== EIF3CL Eukaryotic translation initiation factor 3 subunit C-like protein in Homo sapiens ==

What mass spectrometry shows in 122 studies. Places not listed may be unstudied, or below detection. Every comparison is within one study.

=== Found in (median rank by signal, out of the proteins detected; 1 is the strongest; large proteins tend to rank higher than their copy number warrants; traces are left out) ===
• giant cell tumor of bone cells — no. 120 of 7000 (1 study)
• K029A cells — no. 130 of 6600 (1 study)
• osteosarcoma cells — no. 140 of 7100 (1 study)
• bone marrow mesenchymal stem cells — no. 170 of 7100 (1 study)
• SNU-C5 cells (Homo sapiens with Escherichia coli) — no. 220 of 9100 (1 study)
• GSC456 glioblastoma stem cells — no. 200 of 7000 (1 study)
• Kasumi-1 cells — no. 160 of 4200 (1 study)
• MCF7 and T47D cells — no. 220 of 7400 (1 study)
• SNU-C5 cells — no. 250 of 8000 (1 study)
• fibroblasts (Homo sapiens with Human betaherpesvirus 5) — no. 230 of 6900 (1 study)
• MRC-5 cells (Homo sapiens with Simian adenovirus Y25 with Severe acute respiratory syndrome coronavirus 2) — no. 230 of 5900 (1 study)
• SK-MEL-28 cells — no. 170 of 3100 (1 study)
• osteoblasts — no. 260 of 7100 (1 study)
• B-ALL cells — no. 140 of 1800 (1 study)
• A549 cells (Homo sapiens with Simian adenovirus Y25 with Severe acute respiratory syndrome coronavirus 2) — no. 260 of 6400 (1 study)
• aortic smooth muscle cells — no. 240 of 5300 (1 study)
• MRC-5 cells — no. 260 of 5900 (1 study)
• HFFF-TERT fibroblasts (Homo sapiens with Human betaherpesvirus 5) — no. 300 of 7800 (1 study)
• fibroblasts (Homo sapiens with human cytomegalovirus) — no. 280 of 6600 (1 study)
• Ishikawa cells — no. 290 of 6800 (1 study)
• MDA-MB-231-LM2 cells — no. 290 of 5600 (1 study)
• ovarian clear cell carcinoma cells — no. 330 of 6100 (1 study)
• A673 cells — no. 350 of 6300 (1 study)
• HCCLM3 cells — no. 340 of 5800 (1 study)
• MM.1S cells — no. 370 of 7000 (3 studies, 370 to 2600)
• tumor — no. 350 of 6200 (1 study)
• NALM-6 cells — no. 410 of 8100 (1 study)
• iPSC-derived astrocytes (Homo sapiens with JC polyomavirus) — no. 400 of 7600 (1 study)
• iPSC-derived neuronal cells — no. 410 of 7600 (1 study)
• internal thoracic artery endothelial cells — no. 260 of 3000 (1 study)
• mesangial cells — no. 400 of 6800 (1 study)
• cancer cell lines — no. 400 of 6600 (1 study)
• T-ALL cells — no. 430 of 7500 (1 study)
• MEL202 R625G-DEG cells — no. 450 of 7900 (1 study)
• N/TERT-1 keratinocytes — no. 420 of 6900 (1 study)
• CHME3 cells — no. 330 of 3800 (1 study)
• iPSC-derived cardioids — no. 380 of 4600 (1 study)
• Ewing sarcoma xenograft tumors (Homo sapiens with Mus musculus) — no. 420 of 5600 (1 study)
• HFFF-TERT fibroblasts (Homo sapiens with human cytomegalovirus) — no. 450 of 5800 (1 study)
• synovial membrane — no. 500 of 7000 (1 study)
• cancer-associated fibroblasts — no. 490 of 6400 (1 study)
• OCI cells — no. 340 of 2900 (1 study)
• SeAx cells — no. 400 of 3500 (1 study)
• ACH-3P cells — no. 350 of 2600 (1 study)
• nasal mucosa — no. 440 of 4000 (1 study)
• low-grade serous ovarian carcinoma cell lines — no. 520 of 5500 (1 study)
• NB1 cells — no. 600 of 6700 (1 study)
• adipocytes — no. 420 of 3000 (1 study)
• ovarian carcinoma — no. 500 of 4400 (1 study)
• cortical organoids — no. 520 of 4100 (2 studies, 420 to 620)
• SK-BR-3 cells — no. 610 of 5600 (1 study)
• pancreatic stellate cells — no. 570 of 4200 (1 study)
• colorectal cancer organoids — no. 710 of 6200 (1 study)
• C-33 A cells — no. 350 of 1400 (1 study)
• spleen — no. 550 of 3200 (1 study)
• BJ fibroblasts — no. 500 of 2500 (1 study)
• cervical squamous cell carcinoma cells — no. 800 of 6300 (1 study)
• pleura — no. 750 of 5500 (1 study)
• skeletal muscle myotubes — no. 590 of 3300 (1 study)
• induced neurons — no. 950 of 8100 (2 studies, 560 to 1300)
• placental villi — no. 650 of 3200 (1 study)
• luminal progenitor cells — no. 890 of 5800 (1 study)
• coronary artery smooth muscle cells — no. 690 of 3400 (1 study)
• brainstem organoids — no. 650 of 3000 (1 study)
• iPSC-derived cortical neurons — no. 810 of 4600 (1 study)
• bronchoalveolar lavage fluid — no. 810 of 4600 (1 study)
• myospheres — no. 590 of 2500 (1 study)
• CHLA-266 cells — no. 650 of 2700 (1 study)
• BT12 cells — no. 610 of 2400 (1 study)
• bone marrow plasma cells — no. 820 of 3900 (1 study)
• pancreatic cancer cells — no. 830 of 4000 (1 study)
• leukemic stem/progenitor cells — no. 1200 of 7800 (1 study)
• craniopharyngioma — no. 860 of 3600 (1 study)
• EBC-1 cells — no. 1200 of 7100 (1 study)
• mobilized peripheral blood CD34+ cells — no. 1300 of 8300 (1 study)
• meningioma — no. 510 of 1100 (1 study)
• liver microtissues — no. 580 of 1300 (1 study)
• BPH1 cells — no. 650 of 1600 (1 study)
• placental villi (Homo sapiens with Zika virus) — no. 980 of 3200 (1 study)
• SiHa cells — no. 660 of 1400 (1 study)
• RPMI 8226 cells — no. 690 of 1600 (1 study)
• synovial fibroblasts — no. 850 of 2200 (1 study)
• HepaRG cells — no. 890 of 2200 (1 study)
• pancreatic cancer cell lines — no. 1100 of 3500 (1 study)
• uterine fluid — no. 950 of 2400 (1 study)
• neutrophils — no. 1000 of 2700 (2 studies, 940 to 1100)
• mitral valve — no. 1100 of 3000 (1 study)
• pancreatic duct-like organoids — no. 1200 of 3900 (1 study)
• HFF cells infected with parasites (Toxoplasma gondii with Homo sapiens) — no. 1300 of 4000 (1 study)
• saliva — no. 710 of 1200 (1 study)
• kidney — no. 1300 of 3200 (2 studies, 1100 to 1500)
• blood platelets — no. 1600 of 4100 (1 study)
• tear fluid — no. 1300 of 2700 (2 studies, 1200 to 1400)
• hippocampus — no. 1800 of 4800 (1 study)
• liver spheroids — no. 1000 of 1500 (1 study)
• ocular surface — no. 1100 of 1600 (1 study)
• MO3.13 cells — no. 1100 of 1700 (1 study)
• bronchial epithelial cells — no. 1700 of 3700 (1 study)
• infrarenal aorta — no. 1400 of 2300 (1 study)
• skeletal muscle — no. 1200 of 1900 (2 studies, 1200 to 1300)
• sensorimotor cortex — no. 2000 of 3200 (1 study)
• middle temporal gyrus — no. 2000 of 3200 (1 study)
• medulloblastoma — no. 3100 of 7200 (1 study)

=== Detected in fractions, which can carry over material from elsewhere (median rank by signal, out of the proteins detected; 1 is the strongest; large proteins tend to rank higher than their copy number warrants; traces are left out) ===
• Huh7 cells, cytoplasm — no. 29 of 5700 (1 study)
• K562 cells, NP-40-soluble fraction — no. 140 of 5400 (1 study)
• cerebrospinal fluid, extracellular vesicles — no. 67 of 470 (1 study)
• KU812 cells, RNA-binding proteome — no. 150 of 1400 (1 study)
• Jurkat cells, extracellular vesicles — no. 170 of 1600 (1 study)
• Huh7 cells, nucleus — no. 310 of 4200 (1 study)
• BJ fibroblasts, protein aggregates — no. 260 of 1500 (1 study)
• HEK293 cells, soluble fraction — no. 460 of 4300 (1 study)
• RPE1 cells, chromatin — no. 520 of 4600 (1 study)
• metastatic melanoma tissue, extracellular vesicles — no. 670 of 6000 (1 study)
• K562 cells, lysosomal insoluble fraction — no. 560 of 3600 (1 study)
• PANC-1 cells, extracellular vesicles — no. 530 of 2500 (1 study)
• JEG-3 cells, extracellular vesicles (Homo sapiens with Zika virus) — no. 430 of 1600 (1 study)
• K562 cells, lysosomes — no. 680 of 3700 (1 study)
• HEK293 cells, chromatin — no. 840 of 4500 (1 study)
• angular gyrus, sarkosyl-insoluble fraction — no. 2000 of 7500 (1 study)

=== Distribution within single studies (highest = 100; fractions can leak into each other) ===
• MDA-MB-157 cells 100, HCC1143 cells 21, SUM149PT cells 20, CAL-51 cells 17, down to T47D cells 12

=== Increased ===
• MG132 vs DMSO in cysteine-free medium, in human HEK293T cells: 2-fold (n=4)
• interferon gamma (M1 polarisation) vs M-CSF-only control, in surface proteins of human monocyte-derived macrophages differentiated in culture from CD14+ blood monocytes: 1.6-fold (n=2)

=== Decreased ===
• STM METTL3 inhibitor vs DMSO, in cultured human cells: 1.4-fold (n=4)
• embryoid bodies vs iPSCs, in embryoid bodies differentiated from human hi12 iPSCs vs human hi12 induced pluripotent stem cells: 1.4-fold (n=3)
• Ngn2-induced neurons (18 days) vs hiPSCs, in human hiPSC-derived Ngn2-induced neurons vs human hiPSCs: 2.5-fold (n=2)
• day 2 vs day 0 of neuronal differentiation, in H9 human embryonic stem cells differentiating into induced neurons by NGN2 induction: 1.3-fold (n=2)
• day 4 vs day 0 of neuronal differentiation, in H9 human embryonic stem cells differentiating into induced neurons by NGN2 induction: 1.5-fold (n=2)
• day 6 vs day 0 of neuronal differentiation, in H9 human embryonic stem cells differentiating into induced neurons by NGN2 induction: 1.7-fold (n=2)
• day 8 vs day 0 of neuronal differentiation, in H9 human embryonic stem cells differentiating into induced neurons by NGN2 induction: 2.4-fold (n=2); this study has 2 more such comparisons
• day 60 vs day 5 of maturation, wild type, in human iPSC-derived cardiomyocytes: 1.6-fold (n=3)
• palbociclib (7 days) vs DMSO, in serum-containing medium, in human MDA-MB-231 breast cancer cells: 1.5-fold (n=2)
• day 3 vs day 0 of neuronal induction, 2D culture, in human ReNcell neural stem cells differentiated into neurons: 1.4-fold (n=2)
• day 8 vs day 0 of neuronal induction, 2D culture, in human ReNcell neural stem cells differentiated into neurons: 1.5-fold (n=2)
• day 18 vs day 0 of neuronal induction, 2D culture, in human ReNcell neural stem cells differentiated into neurons: 1.7-fold (n=2)
• day 18 vs day 0 of neuronal induction, 3D culture, in human ReNcell neural stem cells differentiated into neurons: 1.4-fold (n=2)

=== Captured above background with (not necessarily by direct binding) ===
• anti-SND1 pull-down vs IgG, SARS-CoV-2 infected cells, in co-immunoprecipitations from human A549-ACE2 cells: 2.1-fold (n=2)
• SH-SZT2 pull-down (starved) vs SH-GFP pull-down, in anti-Strep pull-downs from human HEK293 Flp-In T-REx cells inducibly expressing SH-tagged bait: quantified only in SZT2 starved (n=6)
• EVI1 pull-down vs IgG control, in anti-EVI1 RIME pull-downs from human UCSD/AML1 cells: quantified only in EVI1 pull-down (n=2)

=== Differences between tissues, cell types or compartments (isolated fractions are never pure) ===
• MCF-7 vs HEK293 cells, in Homo sapiens: 1.8-fold lower (n=3)

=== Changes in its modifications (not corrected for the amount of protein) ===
• S39 phosphorylation (B5ME19): 2 µM rosiglitazone vs solvent control, in differentiated human SGBS adipocytes at day 12: 1.7-fold higher (n=4)
• S910 phosphorylation (B5ME19): 10% serum (10 min) vs untreated, in human HaCaT cells: 5.6-fold higher (n=4)
• Y914 phosphotyrosine (B5ME19): BTK L528W vs wild-type BTK, both DMSO-treated, in human TMD8 lymphoma cells expressing BTK: 1.5-fold lower (n=2)